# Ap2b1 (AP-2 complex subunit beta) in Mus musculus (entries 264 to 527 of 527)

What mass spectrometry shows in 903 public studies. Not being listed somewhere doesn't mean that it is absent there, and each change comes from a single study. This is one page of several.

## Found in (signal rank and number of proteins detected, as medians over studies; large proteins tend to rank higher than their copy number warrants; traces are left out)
- Ba/F3 cells: rank 1100 of 4900 (3 studies, 590 to 1200)
- Neuro-2a cells: rank 930 of 3500 (3 studies, 550 to 1100)
- preMegE bone marrow progenitors: rank 1000 of 4200 (1 study)
- calvaria: rank 1100 of 4600 (1 study)
- inhibitory forebrain neurons: rank 980 of 3800 (1 study)
- CGR8 cells: rank 1200 of 6000 (1 study)
- full-grown oocytes: rank 910 of 3200 (2 studies, 880 to 930)
- Hoxb8-derived neutrophils: rank 1000 of 3900 (1 study)
- hematopoietic progenitor cells: rank 1300 of 6600 (1 study)
- oocytes and preimplantation embryos: rank 830 of 2600 (1 study)
- C2C12 myotubes: rank 1000 of 3700 (4 studies, 530 to 1400)
- spleen T cells: rank 950 of 3300 (1 study)
- brown adipose tissue: rank 1000 of 3800 (12 studies, middle half 900 to 1600)
- splenic CD4+ T cells: rank 680 of 1700 (1 study)
- pre-B cells: rank 900 of 3000 (2 studies, 560 to 1200)
- cardiomyocytes: rank 1000 of 3900 (2 studies, 950 to 1100)
- forearm bone: rank 1300 of 6400 (1 study)
- visceral adipose tissue: rank 1300 of 6300 (2 studies, 1100 to 1600)
- small cell lung cancer cells: rank 1300 of 5700 (1 study)
- germinal vesicle oocytes: rank 1000 of 3800 (2 studies, 890 to 1200)
- preCFU-E bone marrow progenitors: rank 1100 of 4400 (1 study)
- trachea: rank 620 of 1300 (1 study)
- triceps brachii muscle: rank 780 of 2000 (1 study)
- morula: rank 1000 of 3300 (3 studies, 960 to 1800)
- Hoxb8 progenitor cells: rank 1200 of 4800 (1 study)
- sperm: rank 1100 of 4200 (3 studies, 710 to 1300)
- heart: rank 1100 of 3900 (29 studies, middle half 870 to 1500)
- skeletal muscle endothelial cells: rank 520 of 810 (1 study)
- Pfa1 embryonic fibroblasts: rank 800 of 1900 (1 study)
- NSC-34 cells: rank 1500 of 6300 (1 study)
- blood myeloid cells: rank 1400 of 6000 (1 study)
- 8-cell embryo: rank 900 of 2400 (3 studies, 880 to 1100)
- induced regulatory T cells: rank 1200 of 3800 (1 study)
- pancreas: rank 1600 of 7000 (3 studies, 400 to 2200)
- skeletal muscle: rank 1100 of 3600 (13 studies, middle half 1100 to 1300)
- Hoxb8-FL cells: rank 990 of 2600 (1 study)
- lung endothelial cells: rank 590 of 900 (1 study)
- right ventricle: rank 1400 of 4900 (3 studies, 810 to 1800)
- 4-cell embryo: rank 890 of 2000 (3 studies, 860 to 1100)
- marginal zone B cells: rank 1400 of 4900 (1 study)
- splenic marginal zone B cells: rank 1400 of 4900 (1 study)
- Paneth cells (Mus musculus with Salmonella enterica): rank 1400 of 4600 (1 study)
- femur: rank 1600 of 6200 (1 study)
- Paneth cells: rank 1400 of 4600 (1 study)
- pelvis: rank 1600 of 6100 (1 study)
- left ventricle: rank 1400 of 4800 (5 studies, 830 to 1900)
- gastrocnemius muscle: rank 1200 of 3400 (5 studies, 330 to 1400)
- primary hepatocytes: rank 1500 of 4900 (2 studies, 820 to 2200)
- 2-cell embryo: rank 920 of 1800 (2 studies)
- tibialis anterior muscle: rank 1100 of 2400 (2 studies)
- submandibular gland: rank 1300 of 3900 (1 study)
- sublingual gland: rank 1400 of 3900 (1 study)
- 1-cell embryo: rank 980 of 2000 (2 studies, 930 to 1000)
- kidney cortex: rank 920 of 1700 (2 studies, 770 to 1100)
- Hepa 1-6 cells: rank 1800 of 6100 (2 studies, 1400 to 2200)
- saliva: rank 1200 of 2700 (1 study)
- metaphase II oocytes: rank 940 of 1600 (1 study)
- N9 microglia: rank 1900 of 6300 (1 study)
- heart left ventricle: rank 1300 of 2900 (7 studies, 1000 to 1600)
- mammary tumor cells: rank 1300 of 2800 (2 studies, 640 to 1900)
- rectus femoris muscle: rank 1300 of 2700 (1 study)
- soleus muscle: rank 1600 of 4200 (5 studies, 1100 to 1900)
- MH22a cells: rank 2100 of 6300 (1 study)
- urine: rank 1200 of 2000 (1 study)
- prostate: rank 1500 of 3100 (2 studies, 1400 to 1600)
- immortalized bone marrow-derived macrophages: rank 1900 of 4400 (5 studies, 300 to 1900)
- intestinal crypts: rank 1700 of 3800 (2 studies, 1600 to 1800)
- heart infarct border zone: rank 1500 of 2900 (1 study)
- kidney abscess (Mus musculus with Staphylococcus aureus): rank 1300 of 2100 (1 study)
- blood plasma: rank 1500 of 2400 (1 study)
- quadriceps muscle: rank 1700 of 3100 (3 studies, 720 to 2100)
- abscess interface (Mus musculus with Staphylococcus aureus): rank 1500 of 2200 (1 study)
- Th17 cells: rank 2300 of 4600 (2 studies, 620 to 4100)
- mini-oocytes: rank 3300 of 6000 (1 study)

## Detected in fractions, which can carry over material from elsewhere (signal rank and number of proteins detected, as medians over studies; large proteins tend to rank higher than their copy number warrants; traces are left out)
- hippocampus, FACS-sorted mossy fiber synaptosomes: rank 17 of 2400 (1 study)
- brain, synaptic vesicles: rank 31 of 3100 (1 study)
- cerebral cortex, synaptic fraction: rank 26 of 1700 (1 study)
- brain, membranes: rank 47 of 3700 (4 studies, 26 to 170)
- striatum synaptosomes, synaptosomes: rank 41 of 2500 (1 study)
- cerebral cortex, synaptoneurosomes: rank 68 of 5500 (2 studies, 67 to 68)
- brain, synaptosomes: rank 42 of 1800 (1 study)
- brain, synaptoneurosomes: rank 69 of 4300 (1 study)
- dermal microvascular endothelial cells, extracellular vesicles: rank 71 of 3300 (1 study)
- cerebral cortex, synaptic membranes: rank 48 of 1100 (1 study)
- inferior colliculus, synaptosome-enriched P2 fraction: rank 99 of 4700 (1 study)
- hippocampus, cytosol: rank 150 of 7800 (1 study)
- spinal cord, insoluble fraction: rank 110 of 3800 (1 study)
- E0771 LM2 cells, plasma membrane: rank 100 of 3300 (1 study)
- cerebral cortex, cytosol: rank 170 of 8200 (1 study)
- striatum, synaptosomes: rank 120 of 4300 (2 studies, 85 to 160)
- forebrain, integral membranes: rank 86 of 1900 (1 study)
- cerebral cortex, synaptosomes: rank 170 of 6400 (2 studies, 150 to 190)
- synaptosomes: rank 100 of 2300 (2 studies, 60 to 140)
- testis, 80S ribosomes: rank 84 of 1400 (1 study)
- cortical neuron neurites, neurites: rank 160 of 4500 (1 study)
- cortical cultures, culture medium (Mus musculus with Human alphaherpesvirus 1): rank 120 of 2600 (1 study)
- COPI vesicles: rank 55 of 560 (1 study)
- striatum, crude synaptosomes: rank 68 of 830 (1 study)
- primary myoblasts, cytoplasm: rank 150 of 3800 (1 study)
- hippocampus, plaque penumbra 2: rank 50 of 440 (1 study)
- small intestinal epithelial cells, membranes: rank 210 of 6400 (1 study)
- hippocampus, synaptosomes: rank 170 of 3900 (6 studies, 23 to 260)
- forebrain excitatory neurons, nucleus: rank 130 of 2100 (1 study)
- C2C12 cells, nucleus: rank 210 of 5800 (1 study)
- cortical cultures, culture medium: rank 140 of 2500 (1 study)
- striatum, extracellular vesicles: rank 79 of 790 (1 study)
- embryonic fibroblasts, membranes: rank 170 of 3700 (1 study)
- hippocampus, senile plaques: rank 46 of 250 (1 study)
- lung, nuclear extract: rank 260 of 7400 (1 study)
- liver, extracellular matrix: rank 160 of 2800 (1 study)
- hippocampus, P2 membrane fraction: rank 170 of 2900 (1 study)
- splenic dendritic cells, plasma membrane: rank 120 of 1400 (1 study)
- hippocampus, plaque penumbra 1: rank 64 of 360 (1 study)
- brain, mitochondria: rank 170 of 2400 (3 studies, 160 to 370)
- small intestine, extracellular vesicles: rank 110 of 900 (1 study)
- RAW264.7 cells, phagosomes: rank 200 of 2800 (1 study)
- brain, amyloid plaques: rank 95 of 610 (1 study)
- brain, pericentric heterochromatin: rank 210 of 2800 (1 study)
- striatum, synaptic mitochondria: rank 120 of 1000 (1 study)
- striatum, synaptic membranes: rank 200 of 2700 (2 studies, 110 to 300)
- astrocytes, culture medium: rank 240 of 3400 (1 study)
- MH-S cells, extracellular vesicles: rank 270 of 4300 (1 study)
- intestinal organoids, mitochondria: rank 220 of 2700 (1 study)
- cortical neuron soma, soma: rank 320 of 5800 (1 study)
- mesothelial cells, membranes: rank 330 of 6000 (1 study)
- pancreas, soluble fraction: rank 270 of 4000 (1 study)
- brain, nucleus: rank 240 of 3100 (1 study)
- cerebellar neurons, axons: rank 150 of 1100 (1 study)
- cortical neurons, axons: rank 150 of 1100 (1 study)
- bone marrow-derived macrophages, phagosomes: rank 220 of 2100 (1 study)
- brain, myelin: rank 170 of 1300 (2 studies, 120 to 230)
- kidney, extracted fraction: rank 230 of 2300 (1 study)
- brain, extracellular vesicles: rank 190 of 1600 (4 studies, 100 to 300)
- retina, membranes: rank 250 of 2600 (2 studies, 240 to 260)
- embryonic fibroblasts, chromatin gradient fraction 4: rank 220 of 1900 (1 study)
- placenta, extracellular vesicles: rank 180 of 1200 (1 study)
- leptotene/zygotene spermatocytes, chromatin: rank 210 of 1700 (1 study)
- lung, soluble fraction: rank 220 of 1900 (1 study)
- lung, integral membranes: rank 250 of 2200 (1 study)
- GT1-7 cells, mitochondria: rank 320 of 3400 (1 study)
- hippocampus, synaptic membranes: rank 290 of 2900 (1 study)
- lung, insoluble fraction: rank 240 of 2000 (1 study)
- heart left ventricle, soluble fraction: rank 340 of 3800 (1 study)
- 9091 pancreatic cancer cells, culture medium: rank 290 of 2700 (1 study)
- hepatic stellate cells, membranes: rank 350 of 3900 (1 study)
- spleen, integral membranes: rank 280 of 2200 (1 study)
- splenic dendritic cells, intracellular compartment: rank 220 of 1500 (1 study)
- epiblast stem cells, chromatin: rank 370 of 4000 (1 study)
- embryonic fibroblasts, chromatin gradient fraction 2: rank 260 of 1900 (1 study)
- lung, extracellular vesicles: rank 310 of 2600 (1 study)
- prefrontal cortex, synaptic membranes: rank 340 of 3100 (1 study)
- liver, nuclear extract: rank 510 of 6500 (1 study)
- bone marrow, membranes: rank 590 of 8500 (1 study)
- gonadal white adipocytes, culture medium: rank 540 of 6900 (1 study)
- cortical neurons, membranes: rank 280 of 1900 (1 study)
- embryonic fibroblasts, chromatin gradient fraction 3: rank 210 of 990 (1 study)
- liver, extracellular vesicles: rank 260 of 1400 (1 study)
- C2C12 cells, cytoplasm: rank 580 of 6900 (1 study)
- embryonic stem cells, nuclear extract: rank 400 of 3200 (2 studies, 250 to 540)
- brain, RNA-bound proteins (XRNAX): rank 180 of 670 (1 study)
- macrophages, ribosomes: rank 270 of 1400 (1 study)
- cerebellum, synaptic membranes: rank 400 of 3000 (1 study)
- brain microvessels, microvascular fragments: rank 700 of 9100 (1 study)
- embryonic stem cells, cytosol: rank 430 of 3300 (1 study)
- hippocampus, soluble fraction: rank 290 of 1500 (1 study)
- gastrocnemius muscle, soluble fraction: rank 510 of 4300 (1 study)
- early differentiated embryonic stem cells, chromatin: rank 520 of 4200 (1 study)
- SCLC cells, extracellular vesicles: rank 390 of 2300 (1 study)
- frontal cortex, synaptosomes: rank 450 of 3000 (1 study)
- pancreatic cancer cells, culture medium: rank 440 of 2800 (1 study)
- bone marrow-derived dendritic cells, phagosomes: rank 400 of 2300 (1 study)
- urinary bladder, integral membranes: rank 360 of 1800 (1 study)
- GT1-7 cells, light organelle pellet: rank 500 of 3500 (1 study)
- small intestinal epithelial cells, cytosol: rank 590 of 4900 (1 study)
- kidney, nuclear extract: rank 720 of 7200 (1 study)
- pachytene/diplotene/diakinesis spermatocytes, chromatin: rank 400 of 2000 (1 study)
- brain and spinal cord, myelin: rank 580 of 4400 (1 study)
- embryonic stem cells, acid-extracted histones: rank 320 of 1200 (1 study)
- bone marrow, cytoplasm: rank 790 of 7300 (1 study)
- 3T3-J2 fibroblasts, culture medium: rank 300 of 1100 (1 study)
- J774 macrophages, light membranes: rank 510 of 3100 (1 study)
- heart, membranes: rank 570 of 3800 (2 studies, 430 to 710)
- embryonic stem cells, nucleus: rank 620 of 4200 (3 studies, 610 to 920)
- B16-F10 cells, protein aggregates: rank 360 of 1400 (1 study)
- stem cells, chromatin: rank 660 of 4300 (1 study)
- Engelbreth-Holm-Swarm sarcoma, extracellular matrix: rank 410 of 1600 (1 study)
- MC3T3-E1 cells, matrix vesicles: rank 420 of 1600 (1 study)
- hepatic stellate cells, cytosol: rank 590 of 3100 (1 study)
- liver, cytoplasm: rank 880 of 6600 (1 study)
- brain endothelial cells, extracellular vesicles: rank 780 of 4900 (1 study)
- pluripotent stem cells, chromatin: rank 830 of 5600 (1 study)
- brain endothelial cells, culture medium: rank 500 of 2000 (1 study)
- heart, decellularized extracellular matrix: rank 610 of 2600 (1 study)
- bone marrow neutrophils, neutrophil extracellular traps (Mus musculus with SFTS virus): rank 770 of 4200 (1 study)
- 8661 pancreatic cancer cells, culture medium: rank 620 of 2600 (1 study)
- cancer-associated fibroblasts, culture medium: rank 710 of 3400 (1 study)
- tail tendon, soluble fraction: rank 620 of 2600 (1 study)
- bone marrow neutrophils, neutrophil extracellular traps: rank 840 of 4600 (1 study)
- retina outer nuclear layer, outer nuclear layer: rank 740 of 3200 (1 study)
- T-cell blasts, exosomes: rank 760 of 3100 (1 study)
- neocortex, 80S ribosomes: rank 650 of 2200 (1 study)
- T-cell blasts, T-cell immunological synaptosomes: rank 790 of 3300 (1 study)
- brown adipocytes, mitochondria: rank 790 of 3200 (1 study)
- iKras PDAC cells, OOPS organic phase: rank 720 of 2600 (1 study)
- liver, nucleus: rank 750 of 2800 (1 study)
- retina photoreceptor segments, photoreceptor segments: rank 830 of 3000 (1 study)
- embryonic stem cells, mitotic chromosomes: rank 910 of 3100 (1 study)
- liver, membranes: rank 1000 of 3500 (1 study)
- mesothelial cells, cytosol: rank 1200 of 4200 (1 study)

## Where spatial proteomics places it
- plasma membrane: cortical neurons, liver

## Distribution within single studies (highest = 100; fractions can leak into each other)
- brain 100, liver 28, kidney 28
- thymus 100, lung 99, spleen 80, kidney 28
- brain nucleus 100, brain pericentric heterochromatin 80, liver nucleus 10, liver pericentric heterochromatin 4
- tendon 100, muscle-tendon junction 34, skeletal muscle 24
- brain 100, kidney 33, liver 33
- brain 100, lung 20, spleen 18, bone marrow 15, down to skeletal muscle 6
- dorsal spinal cord 100, sciatic nerve 58, dorsal root ganglion 44, paw skin 19
- frontal cortex 100, hippocampus 90, striatum 77, septum 73, down to cerebellum 46
- retina 100, cone photoreceptors 25, rod photoreceptors 12
- fractions of 4T1 cells: motile vesicles 100, blebbisomes 88, 2800 g pellet 54, large extracellular vesicles 48, down to small extracellular vesicles 29

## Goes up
- blastocyst vs full-grown oocyte — blastocysts from C57BL/6J female x PWK/PhJ male mice, cultured in vitro from 8-cell embryos vs full-grown oocytes of C57BL/6J female mice — 2.2× (n=2)
- aged vs postnatal day 25 — brain of mice — 1.7× (n=3)
- 4 weeks vs 1 week of age — brain of C57BL/6J mice — 1.6× (n=9)
- DSS colitis day 80 vs healthy — decellularized extracellular matrix of colon from mice — 2.2× (n=5)
- Bud23 knockout (Mck-Cre) vs Cre-negative littermate control — hearts of 26-day-old Bud23 fl/fl mice — 1.5× (n=3)
- day 4 neutrophils vs day 0 progenitors, control cells — neutrophils differentiated from mouse Hoxb8 cells for 4 days vs mouse Hoxb8 cell-derived progenitors, before differentiation — 1.5× (n=3)
- postnatal day 15 vs day 10 — oocytes isolated from mouse ovaries — 1.5× (n=6)
- 24 h 2D culture of primary hepatocytes vs whole liver — primary hepatocytes isolated from liver of adult male C57BL/6NTac mice and 2D-cultured vs liver of adult male C57BL/6NTac mice — 2.6× (n=8)
- smooth muscle-specific LRP1 knockout vs wild type — superior mesenteric artery of 14-week-old mice — 1.5× (n=4)
- proximal tubule megalin deletion vs Cre-negative control, before cardiac arrest and CPR — 24 h urine collections from adult LRP2(fl/fl);apoE-Cre mice — 3.9× (n=2)

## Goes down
- low-quality vs standard-quality feeder layer, medium at 6 h — conditioned medium of lethally irradiated mouse 3T3-J2 fibroblast feeder cells — 1.8× (n=3)
- 4F mini-oocytes (day 21) vs in vivo fully grown oocytes — oocyte-like cells (mini-oocytes) induced in culture from mouse embryonic stem cells vs fully grown oocytes collected from ovaries of mice — 11× (n=3)
- 8F mini-oocytes (day 21) vs in vivo fully grown oocytes — oocyte-like cells (mini-oocytes) induced in culture from mouse embryonic stem cells vs fully grown oocytes collected from ovaries of mice — 5.6× (n=3)
- LPS (24 h) vs untreated — mouse RAW 264.7 macrophage cells — 1.6× (n=3)
- Mov10l1 conditional knockout vs littermate control — testes of adult mice — 1.8× (n=5)

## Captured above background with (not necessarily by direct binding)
- FLAG-C18ORF25 pull-down vs FLAG-GFP alone, basal state — anti-FLAG pull-downs from mouse C2C12 myotubes expressing FLAG-C18ORF25 vs anti-FLAG pull-downs from mouse C2C12 myotubes expressing FLAG-GFP — 2.9× (n=4)
- FLAG-REPS1 pull-down vs FLAG-control pull-down — anti-FLAG pull-downs from differentiated mouse C2C12 myotubes — 3.2× (n=6)
- AP-2 alpha immunoprecipitation vs control IgG immunoprecipitation — anti-AP-2 alpha and control IgG immunoprecipitates from cerebellum of 8-week-old wild-type mice — 27× (n=4)
- alpha-adducin pull-down vs control IgG — co-immunoprecipitates from cultured mouse hippocampal neurons (DIV 20) — quantified only in adducin bait (n=2)
- AP-2α pull-down vs control IgG — anti-AP-2α pull-downs from embryonic mouse telencephalon (cortex) lysates vs anti-IgG pull-downs from embryonic mouse telencephalon (cortex) lysates — 2.2× (n=5)
- Klf2 pull-down vs control pull-down — nuclear extracts of mouse embryonic stem cells incubated with beads — 3.9× (n=2, technical repeats)
- wild-type Cplx4 peptide pull-down vs SNARE-binding-deficient mutant Cplx4 peptide pull-down — Cplx4 peptide affinity purifications from detergent extracts of adult mouse retina — 3.6× (n=6, technical repeats)

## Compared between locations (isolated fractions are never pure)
- MoVes vs small EVs — extracellular vesicles from mouse 4T1 breast cancer cells — 3.8× higher (n=3)
- MoVes vs large EVs — extracellular vesicles from mouse 4T1 breast cancer cells — 1.8× higher (n=3)
- MDVs vs parental mitochondria, PINK1 wild-type — Mus musculus brain — 3.7× lower (n=3)
- MDVs vs parental mitochondria, PINK1 knockout — Mus musculus brain — 2.9× lower (n=3)
- brain capillary fraction vs whole brain lysate — Mus musculus — 3× lower (n=4)
- isolated brain endothelial cells vs full brain tissue — Mus musculus — 3× lower (n=4)
- cerebellum vs frontal cortex — Mus musculus — 2.2× lower (n=8)
- dorsal spinal cord vs dorsal root ganglia — Mus musculus — 2.3× higher (n=6)
- kidney vs brain — Mus musculus — 3.6× lower (n=2)
- kidney vs brain — Mus musculus — 3× lower (n=2)
- liver vs brain — Mus musculus — 3.5× lower (n=2)
- liver vs brain — Mus musculus — 3.1× lower (n=2)
- lung vs kidney — Mus musculus — 3× higher (n=3)
- lung vs liver — Mus musculus membranes — 6.6× higher (n=3)
- nucleus vs whole cell input — mouse neural stem cells — 1.6× higher (n=4)
- right atrium vs right ventricle — heart tissue of mice — 1.9× higher (n=3)
- exosomes vs parental cell lysate — Mus musculus T-cell blasts — 2.4× higher (n=3)
- tendon vs central muscle — soleus muscle of mice, dissected into parts — 3.7× higher (n=4)
- tendon vs muscle-tendon junction — soleus muscle of mice, dissected into parts — 2.5× higher (n=4)

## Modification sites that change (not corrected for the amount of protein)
- T8 phosphorylation (Q9DBG3): TrkC D240A;D242A knock-in vs wild type — cortex of 4-6 week-old mice — 1.5× higher (n=4)
- Y121 phosphotyrosine (Q9DBG3): Fgfr2 lacking exon 18 vs full-length Fgfr2 — mouse NMuMG mammary epithelial cells stably expressing the indicated construct — 1.7× higher (n=3)